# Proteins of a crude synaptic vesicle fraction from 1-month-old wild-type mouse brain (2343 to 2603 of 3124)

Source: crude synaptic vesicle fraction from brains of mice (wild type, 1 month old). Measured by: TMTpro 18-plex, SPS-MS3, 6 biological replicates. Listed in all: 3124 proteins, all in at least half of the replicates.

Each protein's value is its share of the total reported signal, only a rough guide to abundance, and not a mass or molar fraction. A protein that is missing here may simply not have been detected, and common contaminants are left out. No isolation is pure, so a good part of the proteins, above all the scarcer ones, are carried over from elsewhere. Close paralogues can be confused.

Membrane-associated progesterone receptor component 2 (Pgrmc2) [Q80UU9]: 39 ppm
Ataxin-2 (Atxn2) [O70305]: 39 ppm
Protein phosphatase inhibitor 2 (Ppp1r2) [Q9DCL8]: 39 ppm
Activin receptor type-1B (Acvr1b) [Q61271]: 39 ppm
Receptor expression-enhancing protein 2 (Reep2) [Q8VCD6]: 39 ppm
WW domain-binding protein 2 (Wbp2) [P97765]: 39 ppm
Vasodilator-stimulated phosphoprotein (Vasp) [P70460]: 38 ppm
TBC1 domain family member 9B (Tbc1d9b) [Q5SVR0]: 38 ppm
Dihydroxyacetone phosphate acyltransferase (Gnpat) [P98192]: 38 ppm
Secretory carrier-associated membrane protein 3 (Scamp3) [O35609]: 38 ppm
Solute carrier family 23 member 2 (Slc23a2) [Q9EPR4]: 38 ppm
Prickle-like protein 2 (Prickle2) [Q80Y24]: 38 ppm
D-amino-acid oxidase (Dao) [P18894]: 38 ppm
Large ribosomal subunit protein uL22m (Mrpl22) [Q8BU88]: 38 ppm
Brain mitochondrial carrier protein 1 (Slc25a14) [Q9Z2B2]: 38 ppm
Ras suppressor protein 1 (Rsu1) [Q01730]: 38 ppm
3-oxoacyl-[acyl-carrier-protein] reductase (Cbr4) [Q91VT4]: 38 ppm
DCN1-like protein 2 (Dcun1d2) [Q8BZJ7]: 38 ppm
Delta(3,5)-Delta(2,4)-dienoyl-CoA isomerase, mitochondrial (Ech1) [O35459]: 38 ppm
Type II inositol 3,4-bisphosphate 4-phosphatase (Inpp4b) [Q6P1Y8]: 38 ppm
Glycerophosphodiester phosphodiesterase domain-containing protein 5 (Gdpd5) [Q640M6]: 38 ppm
Cdc42 effector protein 1 (Cdc42ep1) [Q91W92]: 38 ppm
Protein FAM171A2 (Fam171a2) [A2A699]: 38 ppm
Ubiquitin-protein ligase E3C (Ube3c) [Q80U95]: 38 ppm
Integrin beta-2 (Itgb2) [P11835]: 38 ppm
RUN domain-containing protein 3B (Rundc3b) [Q6PDC0]: 38 ppm
Endosome/lysosome-associated apoptosis and autophagy regulator family member 2 (Elapor2) [Q3UZV7]: 38 ppm
Clathrin interactor 1 (Clint1) [Q99KN9]: 38 ppm
Exonuclease 3'-5' domain-containing protein 2 (Exd2) [Q8VEG4]: 38 ppm
Peptidyl-glycine alpha-amidating monooxygenase (Pam) [P97467]: 38 ppm
Dual specificity mitogen-activated protein kinase kinase 2 (Map2k2) [Q63932]: 37 ppm
CD99 antigen-like protein 2 (Cd99l2) [Q8BIF0]: 37 ppm
Large ribosomal subunit protein uL11m (Mrpl11) [Q9CQF0]: 37 ppm
Mammalian ependymin-related protein 1 (Epdr1) [Q99M71]: 37 ppm
Phosphoribosyl pyrophosphate synthase-associated protein 1 (Prpsap1) [Q9D0M1]: 37 ppm
Intracellular hyaluronan-binding protein 4 (Habp4) [Q9JKS5]: 37 ppm
Mitochondrial coenzyme A transporter SLC25A42 (Slc25a42) [Q8R0Y8]: 37 ppm
Dystrophia myotonica WD repeat-containing protein (Dmwd) [Q08274]: 37 ppm
Vacuolar protein-sorting-associated protein 25 (Vps25) [Q9CQ80]: 37 ppm
Protein FAM234A (Fam234a) [Q8C0Z1]: 37 ppm
Selenoprotein F (Selenof) [Q9ERR7]: 37 ppm
Lysophospholipid acyltransferase 5 (Lpcat3) [Q91V01]: 37 ppm
Phospholipase D1 (Pld1) [Q9Z280]: 37 ppm
Protein phosphatase PTC7 homolog (Pptc7) [Q6NVE9]: 37 ppm
Tryptophan 5-hydroxylase 2 (Tph2) [Q8CGV2]: 36 ppm
Cadherin-8 (Cdh8) [P97291]: 36 ppm
Sodium- and chloride-dependent glycine transporter 2 (Slc6a5) [Q761V0]: 36 ppm
RNA-binding protein FXR2 (Fxr2) [Q9WVR4]: 36 ppm
Phospholipase DDHD1 (Ddhd1) [Q80YA3]: 36 ppm
Transmembrane emp24 domain-containing protein 5 (Tmed5) [Q9CXE7]: 36 ppm
Protein scribble homolog (Scrib) [Q80U72]: 36 ppm
Asc-type amino acid transporter 1 (Slc7a10) [P63115]: 36 ppm
Coiled-coil domain-containing protein 177 (Ccdc177) [Q3UHB8]: 36 ppm
Glycerophosphodiester phosphodiesterase 1 (Gde1) [Q9JL56]: 36 ppm
Rhotekin (Rtkn) [Q8C6B2]: 36 ppm
Electrogenic aspartate/glutamate antiporter SLC25A13, mitochondrial (Slc25a13) [Q9QXX4]: 36 ppm
GRB2-associated-binding protein 1 (Gab1) [Q9QYY0]: 36 ppm
Phospholipase ABHD3 (Abhd3) [Q91ZH7]: 36 ppm
Tyrosine 3-monooxygenase (Th) [P24529]: 36 ppm
Neuronal vesicle trafficking-associated protein 2 (Nsg2) [P47759]: 36 ppm
Syntaxin-4 (Stx4) [P70452]: 36 ppm
Protein FAM98A (Fam98a) [Q3TJZ6]: 36 ppm
Hepatoma-derived growth factor (Hdgf) [P51859]: 36 ppm
Calsyntenin-1 (Clstn1) [Q9EPL2]: 36 ppm
Small ribosomal subunit protein uS7 (Rps5) [P97461]: 36 ppm
BRO1 domain-containing protein BROX (Brox) [Q8K2Q7]: 35 ppm
Stromal membrane-associated protein 2 (Smap2) [Q7TN29]: 35 ppm
Leucine-rich repeat and immunoglobulin-like domain-containing nogo receptor-interacting protein 2 (Lingo2) [Q3URE9]: 35 ppm
Small ribosomal subunit protein uS2m (Mrps2) [Q924T2]: 35 ppm
Gamma-aminobutyric acid receptor subunit alpha-4 (Gabra4) [Q9D6F4]: 35 ppm
FERM domain-containing protein 8 (Frmd8) [Q3UFK8]: 35 ppm
Malonyl-CoA-acyl carrier protein transacylase, mitochondrial (Mcat) [Q8R3F5]: 35 ppm
Centrosomal protein of 76 kDa (Cep76) [Q0VEJ0]: 35 ppm
Membrane-bound glycerophospholipid O-acyltransferase 2 (Mboat2) [Q8R3I2]: 35 ppm
Potassium voltage-gated channel subfamily A member 3 (Kcna3) [P16390]: 35 ppm
Dynein light chain Tctex-type 1 (Dynlt1) [P51807]: 35 ppm
Arsenite methyltransferase (As3mt) [Q91WU5]: 35 ppm
Stalled ribosome sensor GCN1 (Gcn1) [E9PVA8]: 35 ppm
Coiled-coil domain-containing protein 124 (Ccdc124) [Q9D8X2]: 35 ppm
Arylsulfatase B (Arsb) [P50429]: 35 ppm
Proline-rich transmembrane protein 1 (Prrt1) [O35449]: 35 ppm
Glycylpeptide N-tetradecanoyltransferase 2 (Nmt2) [O70311]: 35 ppm
5'-AMP-activated protein kinase catalytic subunit alpha-2 (Prkaa2) [Q8BRK8]: 35 ppm
Serine palmitoyltransferase 2 (Sptlc2) [P97363]: 35 ppm
Tubulin-specific chaperone D (Tbcd) [Q8BYA0]: 35 ppm
Glutamyl-tRNA(Gln) amidotransferase subunit A, mitochondrial (Qrsl1) [Q9CZN8]: 35 ppm
Golgin subfamily A member 5 (Golga5) [Q9QYE6]: 35 ppm
Iron-sulfur cluster co-chaperone protein HscB (Hscb) [Q8K3A0]: 34 ppm
Phosphoserine phosphatase (Psph) [Q99LS3]: 34 ppm
Target of rapamycin complex subunit LST8 (Mlst8) [Q9DCJ1]: 34 ppm
Isobutyryl-CoA dehydrogenase, mitochondrial (Acad8) [Q9D7B6]: 34 ppm
Adenomatous polyposis coli protein (Apc) [Q61315]: 34 ppm
Protein FAM210A (Fam210a) [Q8BGY7]: 34 ppm
Perilipin-3 (Plin3) [Q9DBG5]: 34 ppm
LYR motif-containing protein 4 (Lyrm4) [Q8K215]: 34 ppm
PRA1 family protein 2 (Praf2) [Q9JIG8]: 34 ppm
Cadherin-6 (Cdh6) [P97326]: 34 ppm
Very-long-chain (3R)-3-hydroxyacyl-CoA dehydratase 2 (Hacd2) [Q9D3B1]: 34 ppm
Transmembrane protein 120A (Tmem120a) [Q8C1E7]: 34 ppm
Riboflavin kinase (Rfk) [Q8CFV9]: 34 ppm
Phospholipid phosphatase-related protein type 2 (Plppr2) [Q8VCY8]: 34 ppm
Cilia- and flagella-associated protein 418 (Cfap418) [Q3UJP5]: 34 ppm
Mineralization regulator ANKH (Ankh) [Q9JHZ2]: 34 ppm
NAD-dependent protein deacetylase sirtuin-3 (Sirt3) [Q8R104]: 34 ppm
Alanine aminotransferase 1 (Gpt) [Q8QZR5]: 34 ppm
Geranylgeranyl transferase type-2 subunit alpha (Rabggta) [Q9JHK4]: 33 ppm
Coiled-coil and C2 domain-containing protein 1A (Cc2d1a) [Q8K1A6]: 33 ppm
Reticulophagy regulator 3 (Retreg3) [Q9CQV4]: 33 ppm
Alsin (Als2) [Q920R0]: 33 ppm
Plasmolipin (Pllp) [Q9DCU2]: 33 ppm
TBC1 domain family member 10A (Tbc1d10a) [P58802]: 33 ppm
Syntaxin-2 (Stx2) [Q00262]: 33 ppm
Persulfide dioxygenase ETHE1, mitochondrial (Ethe1) [Q9DCM0]: 33 ppm
RING finger and SPRY domain-containing protein 1 (Rspry1) [Q8BVR6]: 33 ppm
ER membrane protein complex subunit 8 (Emc8) [O70378]: 33 ppm
Cholesterol transporter ABCA5 (Abca5) [Q8K448]: 33 ppm
Tumor necrosis factor receptor superfamily member 21 (Tnfrsf21) [Q9EPU5]: 33 ppm
Transmembrane anterior posterior transformation protein 1 (Tapt1) [Q4VBD2]: 33 ppm
Potassium voltage-gated channel subfamily B member 1 (Kcnb1) [Q03717]: 33 ppm
E3 ubiquitin-protein ligase Itchy (Itch) [Q8C863]: 33 ppm
C-Maf-inducing protein (Cmip) [Q9D486]: 33 ppm
APC membrane recruitment protein 2 (Amer2) [Q8CCJ4]: 32 ppm
DnaJ homolog subfamily B member 2 (Dnajb2) [Q9QYI5]: 32 ppm
Protein FAM163B (Fam163b) [Q8BUM6]: 32 ppm
Inward rectifier potassium channel 16 (Kcnj16) [Q9Z307]: 32 ppm
NEDD8-activating enzyme E1 regulatory subunit (Nae1) [Q8VBW6]: 32 ppm
Alkaline phosphatase, tissue-nonspecific isozyme (Alpl) [P09242]: 32 ppm
Aflatoxin B1 aldehyde reductase member 2 (Akr7a2) [Q8CG76]: 32 ppm
Emerin (Emd) [O08579]: 32 ppm
Netrin receptor UNC5A (Unc5a) [Q8K1S4]: 32 ppm
Protein phosphatase 1F (Ppm1f) [Q8CGA0]: 32 ppm
Ferritin light chain 1 (Ftl1) [P29391]: 32 ppm
SH3 domain-binding glutamic acid-rich-like protein 3 (Sh3bgrl3) [Q91VW3]: 32 ppm
SEC14 domain and spectrin repeat-containing protein 1 (Sestd1) [Q80UK0]: 32 ppm
BolA-like protein 1 (Bola1) [Q9D8S9]: 32 ppm
Large ribosomal subunit protein mL55 (Mrpl55) [Q9CZ83]: 32 ppm
Overexpressed in colon carcinoma 1 protein homolog (P0C913): 32 ppm
Immunoglobulin heavy constant mu (Ighm) [P01872]: 32 ppm
SH2/SH3 adapter protein Nck1 (Nck1) [Q99M51]: 32 ppm
sn-1-specific diacylglycerol lipase ABHD11 (Abhd11) [Q8K4F5]: 32 ppm
Kinesin-associated protein 3 (Kifap3) [P70188]: 31 ppm
Retinal rod rhodopsin-sensitive cGMP 3',5'-cyclic phosphodiesterase subunit delta (Pde6d) [O55057]: 31 ppm
Synaptotagmin-5 (Syt5) [Q9R0N5]: 31 ppm
Glutamate--cysteine ligase catalytic subunit (Gclc) [P97494]: 31 ppm
Gap junction gamma-3 protein (Gjc3) [Q921C1]: 31 ppm
Netrin receptor DCC (Dcc) [P70211]: 31 ppm
SAM and SH3 domain-containing protein 1 (Sash1) [P59808]: 31 ppm
Multivesicular body subunit 12B (Mvb12b) [Q6KAU4]: 31 ppm
Eukaryotic translation initiation factor 4 gamma 2 (Eif4g2) [Q62448]: 31 ppm
Flavin reductase (NADPH) (Blvrb) [Q923D2]: 31 ppm
Vesicle transport through interaction with t-SNAREs homolog 1B (Vti1b) [O88384]: 31 ppm
Phosphatidylinositol 3-kinase regulatory subunit alpha (Pik3r1) [P26450]: 31 ppm
Sodium-dependent phosphate transporter 1 (Slc20a1) [Q61609]: 31 ppm
Translation initiation factor IF-2, mitochondrial (Mtif2) [Q91YJ5]: 31 ppm
Small membrane A-kinase anchor protein (Q9CPS8): 31 ppm
Peroxisomal carnitine O-octanoyltransferase (Crot) [Q9DC50]: 31 ppm
Methionine--tRNA ligase, mitochondrial (Mars2) [Q499X9]: 31 ppm
Polyadenylate-binding protein-interacting protein 1 (Paip1) [Q8VE62]: 31 ppm
Golgin subfamily A member 7 (Golga7) [Q91W53]: 31 ppm
Rho GTPase-activating protein 23 (Arhgap23) [Q69ZH9]: 30 ppm
Sprouty-related, EVH1 domain-containing protein 1 (Spred1) [Q924S8]: 30 ppm
Serine/threonine-protein kinase ULK3 (Ulk3) [Q3U3Q1]: 30 ppm
DOMON domain-containing protein FRRS1L (Frrs1l) [B1AXV0]: 30 ppm
Capping protein, Arp2/3 and myosin-I linker protein 2 (Carmil2) [Q3V3V9]: 30 ppm
Glycosaminoglycan xylosylkinase (Fam20b) [Q8VCS3]: 30 ppm
Ras-related protein Rab-2B (Rab2b) [P59279]: 30 ppm
G protein-coupled receptor kinase 6 (Grk6) [O70293]: 30 ppm
V-type proton ATPase 16 kDa proteolipid subunit c (Atp6v0c) [P63082]: 30 ppm
G protein-coupled receptor kinase 3 (Grk3) [Q3UYH7]: 30 ppm
Protein zyg-11 homolog B (Zyg11b) [Q3UFS0]: 30 ppm
Pleckstrin homology domain-containing family O member 2 (Plekho2) [Q8K124]: 30 ppm
Beta-1,4-glucuronyltransferase 1 (B4gat1) [Q8BWP8]: 30 ppm
Phosphoprotein associated with glycosphingolipid-enriched microdomains 1 (Pag1) [Q3U1F9]: 30 ppm
Golgi to ER traffic protein 4 homolog (Get4) [Q9D1H7]: 30 ppm
Multiple PDZ domain protein (Mpdz) [Q8VBX6]: 30 ppm
Protein PALS1 (Pals1) [Q9JLB2]: 30 ppm
Guanine nucleotide-binding protein G(I)/G(S)/G(O) subunit gamma-7 (Gng7) [Q61016]: 30 ppm
Heterogeneous nuclear ribonucleoprotein U (Hnrnpu) [Q8VEK3]: 30 ppm
Glycogen [starch] synthase, muscle (Gys1) [Q9Z1E4]: 30 ppm
Transmembrane and coiled-coil domains protein 2 (Tmcc2) [Q80W04]: 29 ppm
Somatostatin (Sst) [P60041]: 29 ppm
BTB/POZ domain-containing protein KCTD8 (Kctd8) [Q50H33]: 29 ppm
Large ribosomal subunit protein mL62 (Mrpl58) [Q8R035]: 29 ppm
Hephaestin (Heph) [Q9Z0Z4]: 29 ppm
Synaptic vesicle glycoprotein 2C (Sv2c) [Q69ZS6]: 29 ppm
Aldo-keto reductase family 1 member B7 (Akr1b7) [P21300]: 29 ppm
Very low-density lipoprotein receptor (Vldlr) [P98156]: 29 ppm
Sigma non-opioid intracellular receptor 1 (Sigmar1) [O55242]: 29 ppm
ProSAAS (Pcsk1n) [Q9QXV0]: 29 ppm
Protein SCO1 homolog, mitochondrial (Sco1) [Q5SUC9]: 29 ppm
Chromogranin-A (Chga) [P26339]: 29 ppm
Immunoglobulin-binding protein 1 (Igbp1) [Q61249]: 29 ppm
Potassium-transporting ATPase alpha chain 1 (Atp4a) [Q64436]: 29 ppm
Heme-binding protein 1 (Hebp1) [Q9R257]: 29 ppm
Oxysterol-binding protein-related protein 9 (Osbpl9) [A2A8Z1]: 29 ppm
Rho-related GTP-binding protein RhoQ (Rhoq) [Q8R527]: 29 ppm
N-acyl-phosphatidylethanolamine-hydrolyzing phospholipase D (Napepld) [Q8BH82]: 29 ppm
Ubiquitin domain-containing protein UBFD1 (Ubfd1) [Q78JW9]: 29 ppm
Regulator of nonsense transcripts 1 (Upf1) [Q9EPU0]: 29 ppm
Ubiquitin-conjugating enzyme E2 Q1 (Ube2q1) [Q7TSS2]: 29 ppm
Mitochondrial import inner membrane translocase subunit Tim22 (Timm22) [Q9CQ85]: 29 ppm
Contactin-6 (Cntn6) [Q9JMB8]: 29 ppm
Glypican-5 (Gpc5) [Q8CAL5]: 28 ppm
Disintegrin and metalloproteinase domain-containing protein 10 (Adam10) [O35598]: 28 ppm
Uroporphyrinogen decarboxylase (Urod) [P70697]: 28 ppm
Guanine nucleotide-binding protein subunit beta-4 (Gnb4) [P29387]: 28 ppm
AP-3 complex subunit mu-1 (Ap3m1) [Q9JKC8]: 28 ppm
Mitochondrial disaggregase (Clpb) [Q60649]: 28 ppm
Large ribosomal subunit protein eL22 (Rpl22) [P67984]: 28 ppm
Sorbitol dehydrogenase (Sord) [Q64442]: 28 ppm
Mevalonate kinase (Mvk) [Q9R008]: 28 ppm
Large ribosomal subunit protein mL64 (Gadd45gip1) [Q9CR59]: 28 ppm
Vacuole membrane protein 1 (Vmp1) [Q99KU0]: 28 ppm
Calcium/calmodulin-dependent protein kinase kinase 1 (Camkk1) [Q8VBY2]: 28 ppm
TBC1 domain family member 5 (Tbc1d5) [Q80XQ2]: 28 ppm
Centrin-2 (Cetn2) [Q9R1K9]: 28 ppm
Large ribosomal subunit protein uL24m (Mrpl24) [Q9CQ06]: 28 ppm
Sodium-coupled neutral amino acid symporter 1 (Slc38a1) [Q8K2P7]: 28 ppm
UBX domain-containing protein 1 (Ubxn1) [Q922Y1]: 28 ppm
Ethanolamine-phosphate phospho-lyase (Etnppl) [Q8BWU8]: 28 ppm
Heterogeneous nuclear ribonucleoproteins A2/B1 (Hnrnpa2b1) [O88569]: 28 ppm
ABC-type oligopeptide transporter ABCB9 (Abcb9) [Q9JJ59]: 28 ppm
Spartin (Spart) [Q8R1X6]: 28 ppm
Complexin-3 (Cplx3) [Q8R1B5]: 28 ppm
CDGSH iron-sulfur domain-containing protein 2 (Cisd2) [Q9CQB5]: 28 ppm
Serine/threonine-protein kinase STK11 (Stk11) [Q9WTK7]: 27 ppm
Glycine cleavage system H protein, mitochondrial (Gcsh) [Q91WK5]: 27 ppm
mRNA export factor (Rae1) [Q8C570]: 27 ppm
(Lyso)-N-acylphosphatidylethanolamine lipase (Abhd4) [Q8VD66]: 27 ppm
Insulin receptor (Insr) [P15208]: 27 ppm
Mitochondrial-processing peptidase subunit beta (Pmpcb) [Q9CXT8]: 27 ppm
Beta-chimaerin (Chn2) [Q80XD1]: 27 ppm
Cell surface hyaluronidase (Cemip2) [Q5FWI3]: 27 ppm
Cadherin-9 (Cdh9) [P70407]: 27 ppm
Activated RNA polymerase II transcriptional coactivator p15 (Sub1) [P11031]: 27 ppm
Neurocan core protein (Ncan) [P55066]: 27 ppm
CREB-regulated transcription coactivator 1 (Crtc1) [Q68ED7]: 27 ppm
Serine/threonine-protein kinase LMTK1 (Aatk) [Q80YE4]: 27 ppm
Rho GTPase-activating protein 12 (Arhgap12) [Q8C0D4]: 27 ppm
Ubiquinol-cytochrome c reductase complex assembly factor 2 (Uqcc2) [Q9CQY6]: 27 ppm
Leucine-rich repeat-containing protein 40 (Lrrc40) [Q9CRC8]: 27 ppm
Mitochondrial 10-formyltetrahydrofolate dehydrogenase (Aldh1l2) [Q8K009]: 27 ppm
B-cell receptor-associated protein 29 (Bcap29) [Q61334]: 27 ppm
G-protein-signaling modulator 1 (Gpsm1) [Q6IR34]: 27 ppm
Cytohesin-2 (Cyth2) [P63034]: 27 ppm
Transmembrane protein 14C (Tmem14c) [Q9CQN6]: 27 ppm
Oligoribonuclease, mitochondrial (Rexo2) [Q9D8S4]: 27 ppm
Alpha-mannosidase 2x (Man2a2) [Q8BRK9]: 27 ppm
Ras-related protein Rab-34 (Rab34) [Q64008]: 27 ppm
Fibroblast growth factor receptor 2 (Fgfr2) [P21803]: 27 ppm
Vacuolar protein sorting-associated protein 8 homolog (Vps8) [Q0P5W1]: 27 ppm
Probable G-protein coupled receptor 162 (Gpr162) [Q3UN16]: 27 ppm
Enhancer of mRNA-decapping protein 4 (Edc4) [Q3UJB9]: 27 ppm
EARP and GARP complex-interacting protein 1 (Eipr1) [Q8K0G5]: 27 ppm
Mapk-regulated corepressor-interacting protein 1 (Mcrip1) [Q3UGS4]: 26 ppm
Ras-related protein Rab-15 (Rab15) [Q8K386]: 26 ppm
Ectonucleotide pyrophosphatase/phosphodiesterase family member 5 (Enpp5) [Q9EQG7]: 26 ppm
Nuclear receptor-binding protein 2 (Nrbp2) [Q91V36]: 26 ppm
VIP36-like protein (Lman2l) [P59481]: 26 ppm
Ceramide glucosyltransferase (Ugcg) [O88693]: 26 ppm
Double C2-like domain-containing protein alpha (Doc2a) [Q7TNF0]: 26 ppm